== mapta (Microtubule-associated protein), Danio rerio ==

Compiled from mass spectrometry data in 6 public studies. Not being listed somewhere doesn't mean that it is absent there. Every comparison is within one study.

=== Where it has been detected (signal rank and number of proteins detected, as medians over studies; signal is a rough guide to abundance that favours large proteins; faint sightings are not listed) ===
telencephalon; rank 140 of 700 (1 study)
larva; rank 700 of 6000 (1 study)
embryo; rank 980 of 4600 (2 studies, 510 to 1500)
eye; rank 1100 of 2700 (1 study)
larval trunk; rank 3800 of 5700 (1 study)